**BT_2810 (Metallophosphoesterase), Bacteroides thetaiotaomicron [Q8A3Z4]**

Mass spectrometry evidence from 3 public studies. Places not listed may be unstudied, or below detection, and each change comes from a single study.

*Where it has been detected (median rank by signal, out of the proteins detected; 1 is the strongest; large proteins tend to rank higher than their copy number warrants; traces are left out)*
* cultured cells | no. 980 of 2000 (1 study)
* cultured cells (Bacteroides thetaiotaomicron with Agathobacter rectalis) | no. 1100 of 2000 (1 study)

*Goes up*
* egg-white protein vs glucose as sole carbon source, in Bacteroides thetaiotaomicron VPI-5482 cultures in minimal medium: quantified only in Egg white (n=3)
* mucin vs glucose as sole carbon source, in Bacteroides thetaiotaomicron VPI-5482 cultures in minimal medium: quantified only in Mucin (n=3)
* soy protein vs glucose as sole carbon source, in Bacteroides thetaiotaomicron VPI-5482 cultures in minimal medium: quantified only in Soy protein (n=3)
* rokA (glucokinase) deletion vs wild type, in whole cells of Bacteroides thetaiotaomicron VPI-5482: 16x (n=5)
* rokA deletion in ppGpp0 background vs ppGpp0 alone, in whole cells of Bacteroides thetaiotaomicron VPI-5482: 11x (n=6)